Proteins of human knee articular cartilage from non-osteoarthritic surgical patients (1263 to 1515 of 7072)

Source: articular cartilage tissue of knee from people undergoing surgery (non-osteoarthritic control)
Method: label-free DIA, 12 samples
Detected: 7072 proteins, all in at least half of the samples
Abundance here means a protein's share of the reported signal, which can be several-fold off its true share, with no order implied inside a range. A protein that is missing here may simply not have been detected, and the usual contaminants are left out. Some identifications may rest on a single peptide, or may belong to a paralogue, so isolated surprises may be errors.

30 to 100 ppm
1-acyl-sn-glycerol-3-phosphate acyltransferase beta (AGPAT2)
Agrin (AGRN)
Aldehyde dehydrogenase family 3 member A2 (ALDH3A2)
Methylmalonate-semialdehyde/malonate-semialdehyde dehydrogenase [acylating], mitochondrial (ALDH6A1)
Ankyrin-1 (ANK1)
Amine oxidase [copper-containing] 2 (AOC2)
AP-1 complex subunit beta-1 (AP1B1)
AP-1 complex subunit mu-1 (AP1M1)
AP-2 complex subunit alpha-1 (AP2A1)
AP-2 complex subunit mu (AP2M1)
Apolipoprotein L1 (APOL1)
Rho GDP-dissociation inhibitor 2 (ARHGDIB)
Sarcoplasmic/endoplasmic reticulum calcium ATPase 1 (ATP2A1)
V-type proton ATPase subunit B, brain isoform (ATP6V1B2)
V-type proton ATPase subunit E 1 (ATP6V1E1)
B-cell receptor-associated protein 29 (BCAP29)
3'(2'),5'-bisphosphate nucleotidase 1 (BPNT1)
Uncharacterized protein C10orf105 (C10orf105)
C4b-binding protein beta chain (C4BPB)
Caldesmon (CALD1)
Calcium/calmodulin-dependent protein kinase type 1D (CAMK1D)
Calpain small subunit 1 (CAPNS1)
Caprin-1 (CAPRIN1)
3-oxoacyl-[acyl-carrier-protein] reductase (CBR4)
Scavenger receptor cysteine-rich type 1 protein M130 (CD163)
HLA class II histocompatibility antigen gamma chain (CD74)
Chloride intracellular channel protein 2 (CLIC2)
Collagen alpha-1(XI) chain (COL11A1)
Collagen alpha-1(XVI) chain (COL16A1)
Collagen alpha-1(XVIII) chain (COL18A1)
Collagen alpha-1(V) chain (COL5A1)
Collagen alpha-2(V) chain (COL5A2)
Collectin-12 (COLEC12)
Coatomer subunit beta' (COPB2)
COP9 signalosome complex subunit 2 (COPS2)
Coronin-1A (CORO1A)
Cytochrome c oxidase subunit 5B, mitochondrial (COX5B)
Cytochrome c oxidase subunit 6C (COX6C)
Cytochrome c oxidase subunit 7A1, mitochondrial (COX7A1)
Cytochrome c oxidase subunit 7C, mitochondrial (COX7C)
Cellular retinoic acid-binding protein 1 (CRABP1)
Protein disulfide isomerase CRELD1 (CRELD1)
Cytokine receptor-like factor 1 (CRLF1)
Cartilage-associated protein (CRTAP)
Cathepsin S (CTSS)
Cytochrome b5 (CYB5A)
Cytochrome b-245 light chain (CYBA)
Cytochrome c1, heme protein, mitochondrial (CYC1)
CYFIP-related Rac1 interactor B (CYRIB)
Acyl-CoA-binding protein (DBI)
L-xylulose reductase (DCXR)
DNA damage-binding protein 1 (DDB1)
Probable ATP-dependent RNA helicase DDX5 (DDX5)
Dehydrogenase/reductase SDR family member 7 (DHRS7)
Dihydrolipoyllysine-residue succinyltransferase component of 2-oxoglutarate dehydrogenase complex, mitochondrial (DLST)
DnaJ homolog subfamily C member 8 (DNAJC8)
Dipeptidyl peptidase 4 (DPP4)
Thymidylate kinase (DTYMK)
Cytoplasmic dynein 1 heavy chain 1 (DYNC1H1)
Cytoplasmic dynein 1 intermediate chain 2 (DYNC1I2)
Delta(3,5)-Delta(2,4)-dienoyl-CoA isomerase, mitochondrial (ECH1)
Enoyl-CoA delta isomerase 1, mitochondrial (ECI1)
Early endosome antigen 1 (EEA1)
EF-hand domain-containing protein D2 (EFHD2)
Eukaryotic translation initiation factor 2 subunit 3 (EIF2S3)
Eukaryotic translation initiation factor 3 subunit B (EIF3B)
Eukaryotic translation initiation factor 3 subunit M (EIF3M)
ELMO domain-containing protein 2 (ELMOD2)
Enolase-phosphatase E1 (ENOPH1)
Endoplasmic reticulum aminopeptidase 1 (ERAP1)
Extended synaptotagmin-2 (ESYT2)
Coagulation factor XI (F11)
Coagulation factor XIII B chain (F13B)
Fibulin-2 (FBLN2)
Fibrillin-1 (FBN1)
F-box/LRR-repeat protein 20 (FBXL20)
High affinity immunoglobulin epsilon receptor subunit gamma (FCER1G)
IgG receptor FcRn large subunit p51 (FCGRT)
Fibroblast growth factor 2 (FGF2)
Peptidyl-prolyl cis-trans isomerase FKBP3 (FKBP3)
Peptidyl-prolyl cis-trans isomerase FKBP7 (FKBP7)
Peptidyl-prolyl cis-trans isomerase FKBP9 (FKBP9)
Flotillin-1 (FLOT1)
Flotillin-2 (FLOT2)
Flavin-containing monooxygenase 3 (FMO3)
Ferritin heavy chain (FTH1)
Glycine--tRNA ligase (GARS1)
1,4-alpha-glucan-branching enzyme (GBE1)
ATPase GET3 (GET3)
Glutamine--fructose-6-phosphate aminotransferase [isomerizing] 1 (GFPT1)
Golgi apparatus protein 1 (GLG1)
Guanine nucleotide-binding protein G(I)/G(S)/G(O) subunit gamma-12 (GNG12)
Glucosamine-6-phosphate deaminase 1 (GNPDA1)
N-acetylglucosamine-6-sulfatase (GNS)
Vesicle transport protein GOT1B (GOLT1B)
Golgi SNAP receptor complex member 2 (GOSR2)
Glypican-6 (GPC6)
Growth factor receptor-bound protein 2 (GRB2)
Glutathione synthetase (GSS)
Glutathione S-transferase theta-2 (GSTT2/GSTT2B)
Very-long-chain (3R)-3-hydroxyacyl-CoA dehydratase 2 (HACD2)
Histidine--tRNA ligase, mitochondrial (HARS2)
Histone acetyltransferase type B catalytic subunit (HAT1)
Histone deacetylase 2 (HDAC2)
HHIP-like protein 2 (HHIPL2)
HLA class I histocompatibility antigen, A alpha chain (HLA-A)
HLA class II histocompatibility antigen, DP alpha 1 chain (HLA-DPA1)
Heterogeneous nuclear ribonucleoprotein R (HNRNPR)
Heat shock-related 70 kDa protein 2 (HSPA2)
Heat shock 70 kDa protein 4 (HSPA4)
Serine protease HTRA3 (HTRA3)
Insulin-like growth factor 2 mRNA-binding protein 3 (IGF2BP3)
Immunoglobulin kappa variable 1D-13 (IGKV1D-13/IGKV1-13)
Iron-sulfur cluster assembly enzyme ISCU (ISCU)
Integrin alpha-V (ITGAV)
Integrin beta-2 (ITGB2)
Inter-alpha-trypsin inhibitor heavy chain H5 (ITIH5)
Isovaleryl-CoA dehydrogenase, mitochondrial (IVD)
Ragulator complex protein LAMTOR5 (LAMTOR5)
Glutathione S-transferase LANCL1 (LANCL1)
LHFPL tetraspan subfamily member 6 protein (LHFPL6)
Protein lin-7 homolog A (LIN7A)
Lanosterol synthase (LSS)
Core histone macro-H2A.2 (MACROH2A2)
Protein mago nashi homolog (MAGOH)
Mesencephalic astrocyte-derived neurotrophic factor (MANF)
Microtubule-associated protein 1 light chain 3 beta 2 (MAP1LC3B2/MAP1LC3B)
Microtubule-associated protein RP/EB family member 1 (MAPRE1)
Microtubule-associated protein RP/EB family member 2 (MAPRE2)
Matrix extracellular phosphoglycoprotein (MEPE)
Microfibrillar-associated protein 5 (MFAP5)
Multimerin-2 (MMRN2)
Mas-related G-protein coupled receptor member F (MRGPRF)
Small ribosomal subunit protein uS11m (MRPS11)
Cytochrome b (MT-CYB)
Myeloid-associated differentiation marker (MYADM)
Myosin-11 (MYH11)
Myosin light chain 1/3, skeletal muscle isoform (MYL1)
Myosin light chain 6B (MYL6B)
N-acetylneuraminate-9-phosphate synthase (NANS)
Nucleosome assembly protein 1-like 4 (NAP1L4)
Alpha-soluble NSF attachment protein (NAPA)
NADH dehydrogenase [ubiquinone] 1 alpha subcomplex subunit 12 (NDUFA12)
NADH dehydrogenase [ubiquinone] iron-sulfur protein 3, mitochondrial (NDUFS3)
Non-POU domain-containing octamer-binding protein (NONO)
Neuropilin-1 (NRP1)
E3 SUMO-protein ligase NSE2 (NSMCE2)
Ubiquitin thioesterase OTUB1 (OTUB1)
Prolyl 4-hydroxylase subunit alpha-2 (P4HA2)
Platelet-activating factor acetylhydrolase IB subunit beta (PAFAH1B1)
Bifunctional phosphoribosylaminoimidazole carboxylase/phosphoribosylaminoimidazole succinocarboxamide synthetase (PAICS)
Pyruvate carboxylase, mitochondrial (PC)
Protein-L-isoaspartate(D-aspartate) O-methyltransferase (PCMT1)
Platelet-derived growth factor C (PDGFC)
Pyruvate dehydrogenase E1 component subunit alpha, somatic form, mitochondrial (PDHA1)
Pyridoxal kinase (PDXK)
Xaa-Pro dipeptidase (PEPD)
Prefoldin subunit 2 (PFDN2)
6-phosphogluconolactonase (PGLS)
N-acetylmuramoyl-L-alanine amidase (PGLYRP2)
14 kDa phosphohistidine phosphatase (PHPT1)
Phosphatidylinositol transfer protein alpha isoform (PITPNA)
1-phosphatidylinositol 4,5-bisphosphate phosphodiesterase delta-1 (PLCD1)
5'-3' exonuclease PLD3 (PLD3)
Pleckstrin homology domain-containing family O member 2 (PLEKHO2)
Plasmalemma vesicle-associated protein (PLVAP)
Plexin domain-containing protein 2 (PLXDC2)
Protein O-glucosyltransferase 3 (POGLUT3)
Serine/threonine-protein phosphatase PP1-alpha catalytic subunit (PPP1CA)
Serine/threonine-protein phosphatase 2A 55 kDa regulatory subunit B alpha isoform (PPP2R2A)
Serine/threonine-protein phosphatase 2A regulatory subunit B'' subunit alpha (PPP2R3A)
Calcineurin subunit B type 1 (PPP3R1)
cAMP-dependent protein kinase catalytic subunit alpha (PRKACA)
cAMP-dependent protein kinase catalytic subunit beta (PRKACB)
Interferon-inducible double-stranded RNA-dependent protein kinase activator A (PRKRA)
Protein arginine N-methyltransferase 1 (PRMT1)
Endothelial protein C receptor (PROCR)
Vitamin K-dependent protein S (PROS1)
Proteasome subunit beta type-3 (PSMB3)
Proteasome subunit beta type-7 (PSMB7)
26S proteasome regulatory subunit 4 (PSMC1)
26S proteasome regulatory subunit 6B (PSMC4)
26S proteasome regulatory subunit 8 (PSMC5)
26S proteasome non-ATPase regulatory subunit 1 (PSMD1)
26S proteasome non-ATPase regulatory subunit 11 (PSMD11)
26S proteasome non-ATPase regulatory subunit 2 (PSMD2)
26S proteasome non-ATPase regulatory subunit 4 (PSMD4)
26S proteasome non-ATPase regulatory subunit 5 (PSMD5)
26S proteasome non-ATPase regulatory subunit 7 (PSMD7)
26S proteasome non-ATPase regulatory subunit 8 (PSMD8)
N-acetyltaurine hydrolase (PTER)
Prostaglandin E synthase 3 (PTGES3)
Prostacyclin synthase (PTGIS)
Parathymosin (PTMS)
Transcriptional activator protein Pur-alpha (PURA)
Ras-related protein Rab-18 (RAB18)
Ras-related protein Rab-34 (RAB34)
Histone-binding protein RBBP4 (RBBP4)
Reticulocalbin-1 (RCN1)
Radixin (RDX)
Raftlin (RFTN1)
Large ribosomal subunit protein uL10 (RPLP0)
Ras-related GTP-binding protein A (RRAGA)
Ras-related protein R-Ras2 (RRAS2)
RuvB-like 1 (RUVBL1)
RuvB-like 2 (RUVBL2)
Secretory carrier-associated membrane protein 2 (SCAMP2)
Saccharopine dehydrogenase-like oxidoreductase (SCCPDH)
Protein SEC13 homolog (SEC13)
Serpin B9 (SERPINB9)
Protein SET (SET)
Secreted frizzled-related protein 1 (SFRP1)
Endophilin-A2 (SH3GL1)
U1 small nuclear ribonucleoprotein 70 kDa (SNRNP70)
U1 small nuclear ribonucleoprotein A (SNRPA)
Small nuclear ribonucleoprotein E (SNRPE)
NHP2-like protein 1 (SNU13)
Sorting nexin-1 (SNX1)
Sepiapterin reductase (SPR)
Sulfide:quinone oxidoreductase, mitochondrial (SQOR)
Signal recognition particle receptor subunit beta (SRPRB)
Serine/arginine-rich splicing factor 1 (SRSF1)
Translocon-associated protein subunit gamma (SSR3)
Signal transducer and activator of transcription 1-alpha/beta (STAT1)
Signal transducer and activator of transcription 3 (STAT3)
Metalloreductase STEAP4 (STEAP4)
Succinate--CoA ligase [ADP/GDP-forming] subunit alpha, mitochondrial (SUCLG1)
Succinate--CoA ligase [GDP-forming] subunit beta, mitochondrial (SUCLG2)
Surfeit locus protein 4 (SURF4)
Sushi domain-containing protein 5 (SUSD5)
TATA-binding protein-associated factor 2N (TAF15)
Tax1-binding protein 3 (TAX1BP3)
Transcription factor A, mitochondrial (TFAM)
Talin-2 (TLN2)
Translation machinery-associated protein 7B (TMA7B/TMA7)
Transmembrane emp24 domain-containing protein 2 (TMED2)
Voltage-gated monoatomic cation channel TMEM109 (TMEM109)
Porimin (TMEM123)
Tensin-1 (TNS1)
Transformer-2 protein homolog beta (TRA2B)
Translocating chain-associated membrane protein 1 (TRAM1)
Tetraspanin-14 (TSPAN14)
Tubulin alpha chain-like 3 (TUBAL3)
Twinfilin-1 (TWF1)
Thioredoxin-like protein 1 (TXNL1)
Splicing factor U2AF 35 kDa subunit (U2AF1)
Ubiquitin carboxyl-terminal hydrolase isozyme L1 (UCHL1)
Ubiquitin-fold modifier 1 (UFM1)
Cytochrome b-c1 complex subunit 1, mitochondrial (UQCRC1)
Prefoldin subunit 3 (VBP1)
von Willebrand factor A domain-containing protein 1 (VWA1)
Tryptophan--tRNA ligase, cytoplasmic (WARS1)
Synaptobrevin homolog YKT6 (YKT6)